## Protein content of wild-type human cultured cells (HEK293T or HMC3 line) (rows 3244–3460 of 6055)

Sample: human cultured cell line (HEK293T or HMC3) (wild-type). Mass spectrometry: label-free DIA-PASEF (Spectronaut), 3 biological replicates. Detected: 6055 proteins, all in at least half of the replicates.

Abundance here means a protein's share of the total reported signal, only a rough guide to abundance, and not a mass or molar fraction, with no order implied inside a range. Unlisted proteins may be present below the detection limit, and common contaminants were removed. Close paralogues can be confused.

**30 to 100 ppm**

| gene name | protein id | description |
| --- | --- | --- |
| ACAD11 | Q709F0 | Acyl-CoA dehydrogenase family member 11 |
| ACBD6 | Q9BR61 | Acyl-CoA-binding domain-containing protein 6 |
| AGPAT1 | Q99943 | 1-acyl-sn-glycerol-3-phosphate acyltransferase alpha |
| ANAPC5 | Q9UJX4 | Anaphase-promoting complex subunit 5 |
| AP2S1 | P53680 | AP-2 complex subunit sigma |
| APBB1 | O00213 | Amyloid beta precursor protein binding family B member 1 |
| ARAP1 | Q96P48 | Arf-GAP with Rho-GAP domain, ANK repeat and PH domain-containing protein 1 |
| ARGLU1 | Q9NWB6 | Arginine and glutamate-rich protein 1 |
| ARRB1 | P49407 | Beta-arrestin-1 |
| AURKA | O14965 | Aurora kinase A |
| B0FTY2 | B0FTY2 | NudC-like protein |
| BAZ2A | Q9UIF9 | Bromodomain adjacent to zinc finger domain protein 2A |
| BICD2 | Q8TD16 | Protein bicaudal D homolog 2 |
| BIRC5 | O15392 | Baculoviral IAP repeat-containing protein 5 |
| BOLA1 | Q9Y3E2 | BolA-like protein 1 |
| BRK1 | Q8WUW1 | Protein BRICK1 |
| BSDC1 | Q9NW68 | BSD domain-containing protein 1 |
| C9orf78 | Q9NZ63 | Splicing factor C9orf78 |
| CARS2 | Q9HA77 | Probable cysteine--tRNA ligase, mitochondrial |
| CBLL1 | Q75N03 | E3 ubiquitin-protein ligase Hakai |
| CCDC93 | Q567U6 | Coiled-coil domain-containing protein 93 |
| CDC23 | Q9UJX2 | Cell division cycle protein 23 homolog |
| CDCA2 | Q69YH5 | Cell division cycle-associated protein 2 |
| CHEK2 | O96017 | Serine/threonine-protein kinase Chk2 |
| CHMP7 | Q8WUX9 | Charged multivesicular body protein 7 |
| CNOT9 | Q92600 | CCR4-NOT transcription complex subunit 9 |
| CT45A10 | P0DMU9 | Cancer/testis antigen family 45 member A10 |
| DACH1 | Q9UI36 | Dachshund homolog 1 |
| DCK | P27707 | Deoxycytidine kinase |
| DDX19B | Q9UMR2 | ATP-dependent RNA helicase DDX19B |
| DHX40 | Q8IX18 | Probable ATP-dependent RNA helicase DHX40 |
| DNAJB12 | Q9NXW2 | DnaJ homolog subfamily B member 12 |
| DNM1 | Q05193 | Dynamin-1 |
| EDRF1 | Q3B7T1 | Erythroid differentiation-related factor 1 |
| ERAL1 | O75616 | GTPase Era, mitochondrial |
| ERCC2 | P18074 | General transcription and DNA repair factor IIH helicase subunit XPD |
| ERLIN1 | O75477 | Erlin-1 |
| EXD2 | Q9NVH0 | Exonuclease 3'-5' domain-containing protein 2 |
| EXOC1 | Q9NV70 | Exocyst complex component 1 |
| EXOC5 | O00471 | Exocyst complex component 5 |
| FAM169A | Q9Y6X4 | Soluble lamin-associated protein of 75 kDa |
| FOCAD | Q5VW36 | Focadhesin |
| FOXK2 | Q01167 | Forkhead box protein K2 |
| GFUS | Q13630 | GDP-L-fucose synthase |
| GGA2 | Q9UJY4 | ADP-ribosylation factor-binding protein GGA2 |
| GGPS1 | O95749 | Geranylgeranyl pyrophosphate synthase |
| GNG10 | P50151 | Guanine nucleotide-binding protein G(I)/G(S)/G(O) subunit gamma-10 |
| GRK2 | P25098 | Beta-adrenergic receptor kinase 1 |
| HEATR5B | Q9P2D3 | HEAT repeat-containing protein 5B |
| HEMK2 | Q9Y5N5 | Methyltransferase HEMK2 |
| HIP1 | O00291 | Huntingtin-interacting protein 1 |
| HOXB9 | P17482 | Homeobox protein Hox-B9 |
| KCTD5 | Q9NXV2 | BTB/POZ domain-containing protein KCTD5 |
| KNSTRN | Q9Y448 | Small kinetochore-associated protein |
| LRRFIP2 | Q9Y608 | Leucine-rich repeat flightless-interacting protein 2 |
| MAEA | Q7L5Y9 | E3 ubiquitin-protein transferase MAEA |
| MAP1S | Q66K74 | Microtubule-associated protein 1S |
| MAP2K7 | O14733 | Dual specificity mitogen-activated protein kinase kinase 7 |
| MAP3K20 | Q9NYL2 | Mitogen-activated protein kinase kinase kinase 20 |
| MED14 | O60244 | Mediator of RNA polymerase II transcription subunit 14 |
| MID1 | O15344 | E3 ubiquitin-protein ligase Midline-1 |
| MLF2 | Q15773 | Myeloid leukemia factor 2 |
| MLLT11 | Q13015 | Protein AF1q |
| MORC3 | Q14149 | MORC family CW-type zinc finger protein 3 |
| MYH14 | Q7Z406 | Myosin-14 |
| NAA35 | Q5VZE5 | N-alpha-acetyltransferase 35, NatC auxiliary subunit |
| NARS2 | Q96I59 | Asparaginyl-tRNA synthetase |
| NCAPD3 | P42695 | Condensin-2 complex subunit D3 |
| NDRG1 | Q92597 | Protein NDRG1 |
| NEPRO | Q6NW34 | Nucleolus and neural progenitor protein |
| NUCB2 | P80303 | Nucleobindin-2 |
| OCLN | Q16625 | Occludin |
| OSBPL8 | Q9BZF1 | Oxysterol-binding protein-related protein 8 |
| P4HA2 | O15460 | Prolyl 4-hydroxylase subunit alpha-2 |
| PAAF1 | Q9BRP4 | Proteasomal ATPase-associated factor 1 |
| PLCB3 | Q01970 | 1-phosphatidylinositol 4,5-bisphosphate phosphodiesterase beta-3 |
| PLRG1 | O43660 | Pleiotropic regulator 1 |
| POGLUT2 | Q6UW63 | Protein O-glucosyltransferase 2 |
| PRKCD | Q05655 | Protein kinase C delta type |
| PRPF39 | Q86UA1 | Pre-mRNA-processing factor 39 |
| RABL3 | Q5HYI8 | Rab-like protein 3 |
| RANGRF | Q9HD47 | Ran guanine nucleotide release factor |
| RBBP9 | O75884 | Serine hydrolase RBBP9 |
| RBM19 | Q9Y4C8 | Probable RNA-binding protein 19 |
| RRP7A | Q9Y3A4 | Ribosomal RNA-processing protein 7 homolog A |
| SAP30 | O75446 | Histone deacetylase complex subunit SAP30 |
| SCAF11 | Q99590 | Protein SCAF11 |
| SCAMP1 | O15126 | Secretory carrier-associated membrane protein 1 |
| SIRT1 | Q96EB6 | NAD-dependent protein deacetylase sirtuin-1 |
| SMG9 | Q9H0W8 | Nonsense-mediated mRNA decay factor SMG9 |
| SNAP23 | O00161 | Synaptosomal-associated protein 23 |
| SNUPN | O95149 | Snurportin-1 |
| SYNE2 | Q8WXH0 | Nesprin-2 |
| TAF6 | P49848 | Transcription initiation factor TFIID subunit 6 |
| TBC1D9B | Q66K14 | TBC1 domain family member 9B |
| TIMM10 | P62072 | Mitochondrial import inner membrane translocase subunit Tim10 |
| TOLLIP | Q9H0E2 | Toll-interacting protein |
| TRAPPC5 | Q8IUR0 | Trafficking protein particle complex subunit 5 |
| TRIM65 | Q6PJ69 | E3 ubiquitin-protein ligase TRIM65 |
| TRIP11 | Q15643 | Thyroid receptor-interacting protein 11 |
| TSPAN3 | O60637 | Tetraspanin-3 |
| TTF2 | Q9UNY4 | Transcription termination factor 2 |
| UAP1L1 | Q3KQV9 | UDP-N-acetylhexosamine pyrophosphorylase-like protein 1 |
| UBE2G2 | P60604 | Ubiquitin-conjugating enzyme E2 G2 |
| UBE4B | O95155 | Ubiquitin conjugation factor E4 B |
| UNK | Q9C0B0 | RING finger protein unkempt homolog |
| UTRN | P46939 | Utrophin |
| VPS72 | Q15906 | Vacuolar protein sorting-associated protein 72 homolog |
| YIPF4 | Q9BSR8 | Protein YIPF4 |
| ZCCHC9 | Q8N567 | Zinc finger CCHC domain-containing protein 9 |
| ZNF346 | Q9UL40 | Zinc finger protein 346 |

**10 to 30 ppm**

| symbol | accession | protein |
| --- | --- | --- |
| AAR2 | Q9Y312 | Protein AAR2 homolog |
| ABRAXAS2 | Q15018 | BRISC complex subunit Abraxas 2 |
| ADGRL2 | O95490 | Adhesion G protein-coupled receptor L2 |
| ARAF | P10398 | Serine/threonine-protein kinase A-Raf |
| ARID3B | Q8IVW6 | AT-rich interactive domain-containing protein 3B |
| ATP5IF1 | Q9UII2 | ATPase inhibitor, mitochondrial |
| BCL7B | Q9BQE9 | B-cell CLL/lymphoma 7 protein family member B |
| BCL7C | Q8WUZ0 | B-cell CLL/lymphoma 7 protein family member C |
| BUD23 | O43709 | 18S rRNA (guanine-N(7))-methyltransferase |
| C3orf38 | Q5JPI3 | Uncharacterized protein C3orf38 |
| CBX2 | Q14781 | Chromobox protein homolog 2 |
| CCNA2 | P20248 | Cyclin-A2 |
| CETN2 | P41208 | Centrin-2 |
| CHAC2 | Q8WUX2 | Glutathione-specific gamma-glutamylcyclotransferase 2 |
| CNN2 | Q99439 | Calponin-2 |
| CRBN | Q96SW2 | Protein cereblon |
| CTNNAL1 | Q9UBT7 | Alpha-catulin |
| DNAJC13 | O75165 | DnaJ homolog subfamily C member 13 |
| ECT2 | Q9H8V3 | Protein ECT2 |
| ELMOD2 | Q8IZ81 | ELMO domain-containing protein 2 |
| EMC6 | Q9BV81 | ER membrane protein complex subunit 6 |
| ENO2 | P09104 | Gamma-enolase |
| ERCC6L | Q2NKX8 | DNA excision repair protein ERCC-6-like |
| FADD | Q13158 | FAS-associated death domain protein |
| FAM118B | Q9BPY3 | Protein FAM118B |
| FBXW11 | Q9UKB1 | F-box/WD repeat-containing protein 11 |
| FSAF1 | Q8NDD1 | 40S small subunit processome assembly factor 1 |
| GAK | O14976 | Cyclin-G-associated kinase |
| HIGD2A | Q9BW72 | HIG1 domain family member 2A, mitochondrial |
| HSD17B11 | Q8NBQ5 | Estradiol 17-beta-dehydrogenase 11 |
| IFT74 | Q96LB3 | Intraflagellar transport protein 74 homolog |
| INA | Q16352 | Alpha-internexin |
| KEAP1 | Q14145 | Kelch-like ECH-associated protein 1 |
| LEO1 | Q8WVC0 | RNA polymerase-associated protein LEO1 |
| LSG1 | Q9H089 | Large subunit GTPase 1 homolog |
| LTN1 | O94822 | E3 ubiquitin-protein ligase listerin |
| MAP2K2 | P36507 | Dual specificity mitogen-activated protein kinase kinase 2 |
| MAPT | P10636 | Microtubule-associated protein tau |
| MEA1 | A0A2R8Y7W8 | Male-enhanced antigen 1 |
| MED16 | Q9Y2X0 | Mediator of RNA polymerase II transcription subunit 16 |
| MED23 | Q9ULK4 | Mediator of RNA polymerase II transcription subunit 23 |
| MIER1 | Q8N108 | Mesoderm induction early response protein 1 |
| MOCS2 | O96007 | Molybdopterin synthase catalytic subunit |
| MRFAP1 | Q9Y605 | MORF4 family-associated protein 1 |
| MRPS18A | Q9NVS2 | Large ribosomal subunit protein mL66 |
| MTMR6 | Q9Y217 | Phosphatidylinositol-3,5-bisphosphate 3-phosphatase MTMR6 |
| MZT2A | Q6P582 | Mitotic-spindle organizing protein 2A |
| NDUFAF7 | Q7L592 | Protein arginine methyltransferase NDUFAF7, mitochondrial |
| NSMCE3 | Q96MG7 | Non-structural maintenance of chromosomes element 3 homolog |
| NTHL1 | P78549 | Endonuclease III-like protein 1 |
| NUF2 | Q9BZD4 | Kinetochore protein Nuf2 |
| NUP42 | O15504 | Nucleoporin NUP42 |
| OTUD5 | Q96G74 | OTU domain-containing protein 5 |
| PARG | Q86W56 | Poly(ADP-ribose) glycohydrolase |
| PCM1 | Q15154 | Pericentriolar material 1 protein |
| PEX14 | O75381 | Peroxisomal membrane protein PEX14 |
| PHKG2 | P15735 | Phosphorylase b kinase gamma catalytic chain, liver/testis isoform |
| POFUT1 | Q9H488 | GDP-fucose protein O-fucosyltransferase 1 |
| PPCS | Q9HAB8 | Phosphopantothenate--cysteine ligase |
| PPIL2 | A0A7P0Z4K4 | Peptidylprolyl isomerase like 2 |
| PROCR | Q9UNN8 | Endothelial protein C receptor |
| PTCD3 | Q96EY7 | Small ribosomal subunit protein mS39 |
| RAB3D | O95716 | Ras-related protein Rab-3D |
| RAB6B | Q9NRW1 | Ras-related protein Rab-6B |
| RAB8B | Q92930 | Ras-related protein Rab-8B |
| RABAC1 | Q9UI14 | Prenylated Rab acceptor protein 1 |
| RABEPK | Q7Z6M1 | Rab9 effector protein with kelch motifs |
| RAD51C | O43502 | DNA repair protein RAD51 homolog 3 |
| RBBP6 | Q7Z6E9 | E3 ubiquitin-protein ligase RBBP6 |
| RBFA | Q8N0V3 | Putative ribosome-binding factor A, mitochondrial |
| RCOR3 | Q9P2K3 | REST corepressor 3 |
| RIMOC1 | A6NDU8 | RAB7A-interacting MON1-CCZ1 complex subunit 1 |
| RPAP2 | Q8IXW5 | Putative RNA polymerase II subunit B1 CTD phosphatase RPAP2 |
| RPUSD3 | Q6P087 | Mitochondrial mRNA pseudouridine synthase RPUSD3 |
| SIGMAR1 | Q99720 | Sigma non-opioid intracellular receptor 1 |
| SLC38A2 | Q96QD8 | Sodium-coupled neutral amino acid symporter 2 |
| SMG8 | Q8ND04 | Nonsense-mediated mRNA decay factor SMG8 |
| SMYD5 | Q6GMV2 | Protein-lysine N-trimethyltransferase SMYD5 |
| SR-A1 | A0A024QZH6 | Serine arginine-rich pre-mRNA splicing factor SR-A1, isoform CRA_a |
| SRP19 | P09132 | Signal recognition particle 19 kDa protein |
| STAT5B | P51692 | Signal transducer and activator of transcription 5B |
| STIM1 | Q13586 | Stromal interaction molecule 1 |
| STK4 | Q13043 | Serine/threonine-protein kinase 4 |
| STRIP1 | Q5VSL9 | Striatin-interacting protein 1 |
| STRN4 | Q9NRL3 | Striatin-4 |
| TBC1D10B | Q4KMP7 | TBC1 domain family member 10B |
| TDP2 | O95551 | Tyrosyl-DNA phosphodiesterase 2 |
| TFB2M | Q9H5Q4 | Dimethyladenosine transferase 2, mitochondrial |
| THEM6 | Q8WUY1 | Protein THEM6 |
| TLK2 | Q86UE8 | Serine/threonine-protein kinase tousled-like 2 |
| TMED10 | P49755 | Transmembrane emp24 domain-containing protein 10 |
| TMEM65 | Q6PI78 | Transmembrane protein 65 |
| TMEM97 | Q5BJF2 | Sigma intracellular receptor 2 |
| TSC2 | P49815 | Tuberin |
| TSEN54 | Q7Z6J9 | tRNA-splicing endonuclease subunit Sen54 |
| UBAP2 | Q5T6F2 | Ubiquitin-associated protein 2 |
| UBE3A | Q05086 | Ubiquitin-protein ligase E3A |
| UBE4A | Q14139 | Ubiquitin conjugation factor E4 A |
| UIMC1 | Q96RL1 | BRCA1-A complex subunit RAP80 |
| VASP | P50552 | Vasodilator-stimulated phosphoprotein |
| VPS51 | Q9UID3 | Vacuolar protein sorting-associated protein 51 homolog |
| WASH3P/WASH2P | C4AMC7 | Putative WAS protein family homolog 3 |
| WIZ | O95785 | Protein Wiz |
| XIAP | P98170 | E3 ubiquitin-protein ligase XIAP |
| ZC3H7B | Q9UGR2 | Zinc finger CCCH domain-containing protein 7B |
| ZMAT2 | Q96NC0 | Zinc finger matrin-type protein 2 |